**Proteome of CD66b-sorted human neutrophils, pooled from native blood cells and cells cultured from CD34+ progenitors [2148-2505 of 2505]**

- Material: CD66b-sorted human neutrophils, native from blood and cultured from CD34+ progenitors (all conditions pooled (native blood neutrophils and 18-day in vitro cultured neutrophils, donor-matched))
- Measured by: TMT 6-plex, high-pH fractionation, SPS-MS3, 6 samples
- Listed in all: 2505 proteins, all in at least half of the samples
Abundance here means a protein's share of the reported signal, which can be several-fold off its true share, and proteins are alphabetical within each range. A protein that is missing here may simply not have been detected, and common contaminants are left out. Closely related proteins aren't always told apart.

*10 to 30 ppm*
- A0A140VJN8, Perilipin
- A0A140VK09, Testicular secretory protein Li 9
- A0A140VK39, Protein phosphatase methylesterase 1
- A0A1U9X819, Small ribosomal subunit protein mS40
- A0A384NL00, Glucose-6-phosphate 1-dehydrogenase
- A0A384NLC8, Epididymis secretory sperm binding protein
- A0A384NYP3, Epididymis secretory sperm binding protein
- A0A4D5RAB6, Elongation factor 1-alpha 1
- A8K0M6, cDNA FLJ76697
- A8K2L4, cDNA FLJ76079, highly similar to Homo sapiens lymphocyte-specific protein 1 (LSP1), mRNA
- A8K329, cDNA FLJ76656, highly similar to Homo sapiens scaffold attachment factor B (SAFB), mRNA
- A8K3Q3, UDP-glucuronic acid decarboxylase 1
- A8K4K9, ER membrane protein complex subunit 2
- A8K5Q1, cDNA FLJ77548, highly similar to Homo sapiens bin3, bicoid-interacting 3, homolog (Drosophila) (BCDIN3), mRNA
- A8K769, Secretory carrier-associated membrane protein
- A8K8A6, cDNA FLJ76931, highly similar to Homo sapiens testes-specific heterogenous nuclear ribonucleoprotein G-T, mRNA
- A8K9X0, Protein YIPF
- A8KAN3, Non-specific serine/threonine protein kinase
- ACTB, Actin, cytoplasmic 1
- ACTBL2, Beta-actin-like protein 2
- ADAM15, Disintegrin and metalloproteinase domain-containing protein 15
- ADAM17, Disintegrin and metalloproteinase domain-containing protein 17
- AK1, Adenylate kinase isoenzyme 1
- AK4, Adenylate kinase 4, mitochondrial
- AKIRIN2, Akirin-2
- ALDH6A1, Methylmalonate-semialdehyde/malonate-semialdehyde dehydrogenase [acylating], mitochondrial
- ANO8, Anoctamin-8
- AP3B1, Adaptor-related protein complex 3 beta 1 subunit isoform 1
- APOB, Apolipoprotein B (Including Ag(X) antigen)
- ARAP2, ARAP2
- ARF6, ADP-ribosylation factor 6
- ARHGEF18, Rho guanine nucleotide exchange factor 18
- ARTS-1, Aminopeptidase
- ASF1A, Histone chaperone ASF1A
- ASPSCR1, Tether containing UBX domain for GLUT4
- ATAD1, Outer mitochondrial transmembrane helix translocase
- B2M, Beta-2-microglobulin
- B2R6N3, cDNA, FLJ93032, highly similar to Homo sapiens zinc finger, A20 domain containing 3 (ZA20D3), mRNA
- B2R6Q9, cDNA, FLJ93067, highly similar to Homo sapiens interferon gamma receptor 1 (IFNGR1), mRNA
- B2R6R6, Serine/threonine-protein phosphatase
- B2R6Z3, cDNA, FLJ93192, highly similar to Homo sapiens serine/threonine kinase 6 (STK6), mRNA
- B2R7P8, cDNA, FLJ93545, highly similar to Homo sapiens 5-aminoimidazole-4-carboxamide ribonucleotide formyltransferase/IMP cyclohydrolase (ATIC), mRNA
- B2R9H3, cDNA, FLJ94391, highly similar to Homo sapiens serine (or cysteine) proteinase inhibitor, clade B (ovalbumin), member 8 (SERPINB8), mRNA
- B2RBC8, cDNA, FLJ95444, highly similar to Homo sapiens polycystic kidney disease 1-related (PKD1-like), mRNA
- B2RBL3, Thymidine phosphorylase
- B2RC50, cDNA, FLJ95853, highly similar to Homo sapiens exosome component Rrp46 (RRP46), mRNA
- B3KM74, cDNA FLJ10425 fis, clone NT2RP1000326, highly similar to Metaxin-2
- B3KQF5, cDNA FLJ90381 fis, clone NT2RP2005035, highly similar to Calumenin
- B3KQI5, cDNA FLJ90522 fis, clone NT2RP4000108, highly similar to Neurofilament triplet L protein
- B4DPC0, cDNA FLJ52713, moderately similar to Mus musculus leucine rich repeat (in FLII) interacting protein 1 (Lrrfip1), mRNA
- B4DPG9, cDNA FLJ59630, highly similar to Growth hormone-inducible transmembrane protein
- B4DQ92, cDNA FLJ59379, highly similar to Hematopoietic lineage cell-specific protein
- B4DRD9, cDNA FLJ50025, highly similar to Serologically defined colon cancer antigen 8
- B4DS41, cDNA FLJ55173, highly similar to Nuclear distribution protein nudE-like 1
- B4DV95, cDNA FLJ53438, highly similar to Dual specificity mitogen-activated protein kinase kinase 7
- B4DZT6, cDNA FLJ54919, highly similar to G2 and S phase expressed protein 1
- B4E071, cDNA FLJ54215
- B4E2A6, cDNA FLJ55508, highly similar to Sad1/unc-84-like protein 2
- B4E2B5, MICOS complex subunit MIC60
- B4E2P4, cDNA FLJ58474, highly similar to Xaa-Pro aminopeptidase 1
- BBLN, Bublin coiled-coil protein
- BRD2, Bromodomain-containing protein 2
- BRD3, Bromodomain-containing protein 3
- BRP44, Mitochondrial pyruvate carrier
- BTF3L4, Transcription factor BTF3 homolog 4
- C2orf49, Ashwin
- C6orf57, Chromosome 6 open reading frame 57
- CAMK2G, Calcium/calmodulin-dependent protein kinase type II subunit gamma
- CAST, Calpastatin
- CBFB, Core-binding factor, beta subunit, isoform CRA_b
- CCDC28A, Coiled-coil domain-containing protein 28A
- CD84, SLAM family member 5
- CDK14, Cyclin-dependent kinase 14
- CDK2, Cyclin-dependent kinase 2
- CDK7, Cyclin-dependent kinase 7
- CHCHD2, Coiled-coil-helix-coiled-coil-helix domain-containing protein 2
- CHCHD6, MICOS complex subunit
- CHLSN, Protein cholesin
- COMMD3, COMM domain-containing protein 3
- COMMD7, COMM domain-containing protein 7
- COPZ1, Coatomer subunit zeta
- COX17, Cytochrome c oxidase copper chaperone
- CPNE1, Copine-1
- CSNK2B, Casein kinase II subunit beta
- CTNNBIP1, Beta-catenin-interacting protein 1
- CUEDC2, CUE domain-containing protein 2
- DAD1, Dolichyl-diphosphooligosaccharide--protein glycosyltransferase subunit DAD1
- DCP1A, DCP1 decapping enzyme-like protein A isoform 1
- DDX5, ATP-dependent RNA helicase DDX5
- DENND1A, DENN domain-containing protein 1A
- DIP2B, Disco-interacting protein 2 homolog B
- DNAJA1, DnaJ homolog subfamily A member 1
- DOCK7, Dedicator of cytokinesis protein 7
- DUSP23, Dual specificity protein phosphatase 23
- DYNC1I2, Cytoplasmic dynein 1 intermediate chain 2
- EEF1A1, Elongation factor 1-alpha 1
- EHBP1L1, EH domain-binding protein 1-like protein 1
- EIF6, Eukaryotic translation initiation factor 6
- EMILIN2, EMILIN-2
- EPRS1, Bifunctional glutamate/proline--tRNA ligase
- ETFRF1, Electron transfer flavoprotein regulatory factor 1
- EVL, Ena/VASP-like protein
- EXOC8, Exocyst complex component 8
- FBN2, Fibrillin-2
- FCHO1, F-BAR domain only protein 1
- FCHO2, F-BAR domain only protein 2
- FCHSD2, F-BAR and double SH3 domains protein 2
- FGD4, FYVE, RhoGEF and PH domain-containing protein 4
- FGFR2-AHCYL1, Adenosylhomocysteinase
- FHIP2A, FHF complex subunit HOOK interacting protein 2A
- FLJ10292, Mago nashi protein
- FNTA, Farnesyltransferase, CAAX box, alpha, isoform CRA_a
- FOXO3, Forkhead box protein O3
- FUBP1, Far upstream element-binding protein 1
- FXN, Frataxin isoform 1
- G8XV63, Prostate cancer upregulated protein 1
- GAB2, GRB2-associated-binding protein 2
- GAK, Cyclin-G-associated kinase
- GEMIN2, Gem-associated protein 2
- GLRX3, Glutaredoxin-3
- GPD1L, Glycerol-3-phosphate dehydrogenase 1-like protein
- GPS1, COP9 signalosome complex subunit 1
- GSK3B, Glycogen synthase kinase-3 beta
- GTF2B, Transcription initiation factor IIB
- GUK1, Guanylate kinase 1, isoform CRA_b
- H0YIN7, Peptidase_M24 domain-containing protein
- HAUS7, HAUS augmin-like complex subunit 7
- HAUS8, HAUS augmin-like complex subunit 8
- hCG_1993905, Sulfotransferase
- hCG_28765, HCG28765, isoform CRA_b
- HEBP1, Heme-binding protein 1
- HGH1, Protein HGH1 homolog
- HINT3, Adenosine 5'-monophosphoramidase HINT3
- HLA-DQB1, HLA class II histocompatibility antigen, DQ beta 1 chain
- HLA-DRB1, HLA class II histocompatibility antigen, DRB1 beta chain
- HMHA1, HMHA1 protein
- HNRNPUL1, Heterogeneous nuclear ribonucleoprotein U-like protein 1
- HYCC2, Hyccin 2
- I6TRR8, SND1-BRAF fusion
- ICA1, Islet cell autoantigen 1
- IFNAR2-IL10RB, Interferon alpha/beta receptor 2
- IKZF1, DNA-binding protein Ikaros
- IMPA2, Inositol monophosphatase 2
- INCENP, Inner centromere protein
- IPO7, Importin-7
- IPO8, Importin-8
- IRF2BPL, Probable E3 ubiquitin-protein ligase IRF2BPL
- ITSN2, Intersectin-2
- JUND, Transcription factor JunD
- JUP, Junction plakoglobin, isoform CRA_a
- K4ENJ5, Beta actin
- KDM1A, Lysine-specific histone demethylase
- KIAA1191, Putative monooxygenase p33MONOX
- KNSTRN, Small kinetochore-associated protein
- LSM2, U6 snRNA-associated Sm-like protein LSm2
- MAML1, Mastermind-like protein 1
- MAP7D1, MAP7 domain-containing protein 1
- MARK2, Serine/threonine-protein kinase MARK2
- MECR, Enoyl-[acyl-carrier-protein] reductase, mitochondrial
- MED27, Mediator of RNA polymerase II transcription subunit 27
- MGST3, Microsomal glutathione S-transferase 3
- MM1, Clone MM1 product
- MND1, Meiotic nuclear division protein 1 homolog
- MPI, Mannose-6-phosphate isomerase
- MRPL10, Large ribosomal subunit protein uL10m
- MRPL14, Large ribosomal subunit protein uL14m
- MRPL39, Large ribosomal subunit protein mL39
- MRPL40, Large ribosomal subunit protein mL40
- MRPS18A, 39S ribosomal protein S18a, mitochondrial
- MYH10, Myosin-10
- MYH3, Myosin-3
- MYH7B, Myosin-7B
- MYO9B, Unconventional myosin-IXb
- NCBP2, Nuclear cap-binding protein subunit 2
- NCBP3, Nuclear cap-binding protein subunit 3
- NCF4, Neutrophil cytosol factor 4
- NDUFAF4, NADH dehydrogenase [ubiquinone] 1 alpha subcomplex assembly factor 4
- NELF-E, Negative elongation factor E
- NELFB, Negative elongation factor B
- NHLRC3, NHL repeat-containing protein 3
- NIPBL, Nipped-B protein
- NME3, Nucleoside diphosphate kinase 3
- NOP10, H/ACA ribonucleoprotein complex subunit 3
- NPEPPS, Puromycin-sensitive aminopeptidase
- NRBF2, Nuclear receptor-binding factor 2
- NT5C3A, Cytosolic 5'-nucleotidase 3A
- NUP98, Nuclear pore complex protein Nup98-Nup96
- ORC6L, Origin recognition complex, subunit 6 homolog-like (Yeast), isoform CRA_a
- PAGR1, PAXIP1-associated glutamate-rich protein 1
- PARVG, Parvin, gamma, isoform CRA_b
- PCBD1, Pterin-4-alpha-carbinolamine dehydratase
- PCBP3, Poly(rC)-binding protein 3
- PCF11, Pre-mRNA cleavage complex 2 protein Pcf11
- PCYOX1L, Prenylcysteine oxidase 1-like
- PEDS1-UBE2V1, HCG2044781
- PFKL, ATP-dependent 6-phosphofructokinase, liver type
- PHF21A, PHD finger protein 21A
- PIK3C3, Phosphatidylinositol 3-kinase catalytic subunit type 3
- PIP4K2B, Phosphatidylinositol 5-phosphate 4-kinase type-2 beta
- PITPNB, Phosphatidylinositol transfer protein beta isoform
- POLR2M, DNA-directed RNA polymerase II subunit GRINL1A, isoforms 4/5
- PPFIA4, Liprin-alpha-4
- PPM1F, Protein phosphatase 1F
- PPP1R14B, Protein phosphatase 1, regulatory (Inhibitor) subunit 14B, isoform CRA_a
- PRKCD, Protein kinase C delta type
- PRR11, Proline rich 11, isoform CRA_a
- PSD3, PH and SEC7 domain-containing protein 3
- PSMC3IP, PSMC3 interacting protein, isoform CRA_a
- PSMD1, 26S proteasome non-ATPase regulatory subunit 1
- PSPC1, Paraspeckle component 1
- PTRH1, Peptidyl-tRNA hydrolase
- PUM1, Pumilio homolog 1
- PUS1, Pseudouridylate synthase 1 homolog
- Q53G92, Tubulin beta chain
- Q59ET9, Mevalonate kinase
- Q6ZMU0, Delta-aminolevulinic acid dehydratase
- RAB26, Ras-related protein Rab-26
- RAB8B, Ras-related protein Rab-8B
- RAP2B, Ras-related protein Rap-2b
- RAPGEF1, Rap guanine nucleotide exchange factor 1
- RASGRP2, RASGRP2 protein
- RBM22, Pre-mRNA-splicing factor RBM22
- RBM33, RNA-binding protein 33
- RBX1, E3 ubiquitin-protein ligase RBX1
- RET/PTC2, RET tyrosine kinase/cAMP protein kinase A subunit RI
- RIC8A, Chaperone Ric-8A
- RJD9, N-acetylglucosamine-1-phosphate transferase, gamma subunit, isoform CRA_b
- RNASEH2C, Ribonuclease H2 subunit C
- RNF17, RING finger protein 17
- RNPEP, Aminopeptidase B
- RPE, Ribulose-phosphate 3-epimerase
- RPS19, 40S ribosomal protein S19
- RPS26, 40S ribosomal protein S26
- RSN, Restin isoform b
- RTF2, Replication termination factor 2
- RXRB, RXRB
- SCYL2, SCY1-like protein 2
- SELENOF, Selenoprotein F
- SETD3, Protein-histidine N-methyltransferase
- SF3B1, Splicing factor 3B subunit 1
- SHMT2, Serine hydroxymethyltransferase, mitochondrial
- SIAE, Sialate O-acetylesterase
- SLC25A3, Solute carrier family 25 member 3
- SLK, STE20-like serine/threonine-protein kinase
- SMARCA4, Transcription activator BRG1
- SMN1, Survival motor neuron protein
- SNRPGP15, Putative small nuclear ribonucleoprotein G-like protein 15
- SNX11, Sorting nexin-11
- SOS2, Son of sevenless homolog 2 (Drosophila)
- SPAG9, C-Jun-amino-terminal kinase-interacting protein 4
- SRCAP, Helicase SRCAP
- SRFBP1, Serum response factor-binding protein 1
- STX6, Syntaxin-6
- SUGP2, SURP and G-patch domain-containing protein 2
- SUMF2, Inactive C-alpha-formylglycine-generating enzyme 2
- SYNJ2BP-COX16, SYNJ2BP-COX16 readthrough
- TACSTD2, Tumor-associated calcium signal transducer 2
- TBN, Taube nuss homolog (Mouse), isoform CRA_a
- TIGAR, Fructose-2,6-bisphosphatase TIGAR
- TIMM10B, Mitochondrial import inner membrane translocase subunit Tim10 B
- TMED1, Transmembrane emp24 domain-containing protein 1
- TMEM120A, Transmembrane protein 120A
- TMEM160, Transmembrane protein 160
- TNFRSF1B, Tumor necrosis factor receptor superfamily member 1B
- TOR1A, Torsin family 1, member A (Torsin A), isoform CRA_a
- TRAP1, Heat shock protein 75 kDa, mitochondrial
- TRAPPC6A, TRAPPC6Adelta29-42
- TRAPPC6B, Trafficking protein particle complex subunit 6B
- TRIP12, E3 ubiquitin-protein ligase TRIP12
- UBAP2, Ubiquitin-associated protein 2
- UBE2R2, Ubiquitin-conjugating enzyme E2 R2
- UBLCP1, Ubiquitin-like domain-containing CTD phosphatase 1
- UBQLN4, Ubiquilin-4
- UGP2, UDP-glucose pyrophosphorylase 2, isoform CRA_b
- UNK, RING finger protein unkempt homolog
- UQCRB, Cytochrome b-c1 complex subunit 7
- VMAC, Vimentin-type intermediate filament-associated coiled-coil protein
- VPS13C, Intermembrane lipid transfer protein VPS13C
- VPS37C, Vacuolar protein sorting-associated protein 37C
- WASH, Actin nucleation promoting factor
- WDR44, WD repeat-containing protein 44
- XRN1, 5'-3' exoribonuclease 1
- YEATS4, YEATS domain-containing protein 4
- YES1, Tyrosine-protein kinase
- ZCCHC8, Zinc finger CCHC domain-containing protein 8
- ZFP36L2, mRNA decay activator protein ZFP36L2

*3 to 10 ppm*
- A0A384P5K2, Epididymis secretory sperm binding protein
- A0A4D5RAA5, Annexin
- A0A4D5RAU4, Annexin
- A0A4D5RBK2, Annexin A1
- A4UCS8, Enolase 1
- A8K7N0, cDNA FLJ75556, highly similar to Homo sapiens ribosomal protein L14, mRNA
- ACAP1, Arf-GAP with coiled-coil, ANK repeat and PH domain-containing protein 1
- AP1G2, AP-1 complex subunit gamma-like 2
- B2R5K5, cDNA, FLJ92508
- B2R5W6, cDNA, FLJ92661, highly similar to Homo sapiens microtubule-associated protein, RP/EB family, member 3 (MAPRE3), mRNA
- B2R984, cDNA, FLJ94268, highly similar to Homo sapiens histone 1, H1e (HIST1H1E), mRNA
- B2RC41, cDNA, FLJ95841, highly similar to Homo sapiens interleukin 2 receptor, gamma (severe combined immunodeficiency) (IL2RG), mRNA
- B3KWQ6, cDNA FLJ43599 fis, clone SMINT2017781, highly similar to PERIPHERIN
- B4DDR3, cDNA FLJ52148, highly similar to Apoptosis inhibitor 5
- B4DE78, cDNA FLJ52141, highly similar to 14-3-3 protein gamma
- B4DX42, cDNA FLJ54064, highly similar to Splicing factor 1
- B7Z1D1, Alkaline phosphatase
- B7Z6F7, cDNA FLJ61705, highly similar to Symplekin
- BOD1, Biorientation of chromosomes in cell division protein 1
- CCDC86, Coiled-coil domain-containing protein 86
- CD82, CD82 antigen
- CEP135, Centrosomal protein of 135 kDa
- CEP85, Centrosomal protein of 85 kDa
- CNOT10, CCR4-NOT transcription complex subunit 10
- CRLF3, Cytokine receptor-like factor 3
- CYRIA, CYFIP-related Rac1 interactor A
- CYTH2, Cytohesin-2
- DDAH1, N(G),N(G)-dimethylarginine dimethylaminohydrolase 1
- DNAJB14, DnaJ homolog subfamily B member 14
- E5RI56, Skp1_POZ domain-containing protein
- EBAG9, Receptor-binding cancer antigen expressed on SiSo cells
- EIF3K, Eukaryotic translation initiation factor 3 subunit K
- FANCI, Fanconi anemia, complementation group I
- GNAS, Guanine nucleotide-binding protein G(s) subunit alpha isoforms XLas
- GSK3A, Glycogen synthase kinase-3 alpha
- HAUS5, HAUS augmin-like complex subunit 5
- HDLBP, High density lipoprotein binding protein (Vigilin), isoform CRA_a
- HNRNPDL, Heterogeneous nuclear ribonucleoprotein D-like
- HYOU1, Hypoxia up-regulated protein 1
- KPNB1, Importin subunit beta-1
- LSM4, U6 snRNA-associated Sm-like protein LSm4
- MICAL3, [F-actin]-monooxygenase MICAL3
- NIN, Ninein
- NUDT4B, Diphosphoinositol polyphosphate phosphohydrolase NUDT4B
- PDE4DIP, Myomegalin
- PDIA3, Protein disulfide-isomerase A3
- PDLIM2, PDZ and LIM domain protein 2
- PTTG1IP, Pituitary tumor-transforming gene 1 protein-interacting protein
- Q8IWI5, Similar to intersectin 2
- Q9H2J9, DC39
- RAB21, RAB21, member RAS oncogene family, isoform CRA_a
- RAB5A, RAB5A, member RAS oncogene family, isoform CRA_a
- RANBP2, E3 SUMO-protein ligase RanBP2
- RXRA, RXRA protein
- SCAF8, SR-related and CTD-associated factor 8
- SIGLEC14, Sialic acid-binding Ig-like lectin 14
- SMARCD2, SWI/SNF-related matrix-associated actin-dependent regulator of chromatin subfamily D member 2
- SNTB1, Beta-1-syntrophin
- SOAT1, Sterol O-acyltransferase 1
- SPEN, Msx2-interacting protein
- STAT1, Signal transducer and activator of transcription 1-alpha/beta
- TAF9, Transcription initiation factor TFIID subunit 9
- TMF1, TATA element modulatory factor
- TMX3, Protein disulfide-isomerase TMX3
- TPST2, Protein-tyrosine sulfotransferase 2
- UBAC1, Ubiquitin-associated domain-containing protein 1
- UPP1, Uridine phosphorylase 1
- ZC3H11A, Zinc finger CCCH domain-containing protein 11A
- ZMYND8, MYND-type zinc finger-containing chromatin reader ZMYND8

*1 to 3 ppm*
- DKFZp686E1893, Uncharacterized protein DKFZp686E1893
- DNAJC7, DnaJ homolog subfamily C member 7
- hCG_1990625, HCG1990625, isoform CRA_a